# AABR07034730.3 Ig-like domain-containing protein in Rattus norvegicus [E9PSU8]

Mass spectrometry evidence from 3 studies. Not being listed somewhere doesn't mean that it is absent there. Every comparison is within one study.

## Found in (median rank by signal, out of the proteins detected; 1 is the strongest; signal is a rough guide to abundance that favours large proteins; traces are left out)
- urine  rank 210 of 1900 (1 study)
- heart left ventricle  rank 1600 of 3900 (1 study)

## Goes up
- lung tissue of rats; 3 h after oleic acid vs before treatment: 6.6x (n=3)